Title: PP_5304 (Lipoprotein, putative) in Pseudomonas putida

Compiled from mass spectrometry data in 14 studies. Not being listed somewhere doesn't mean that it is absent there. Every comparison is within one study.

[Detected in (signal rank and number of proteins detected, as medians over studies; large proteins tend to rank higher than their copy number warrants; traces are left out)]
- cultured cells; no. 750 of 1900 (14 studies, middle half 650 to 950)

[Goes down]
- acetate vs glucose as carbon source [Pseudomonas putida KT2440 wild-type strain cultures]: 1.9× (n=3)
- 48 h vs 8 h in tubes [Pseudomonas putida KT2440 engineered strain 2595]: 1.7× (n=3)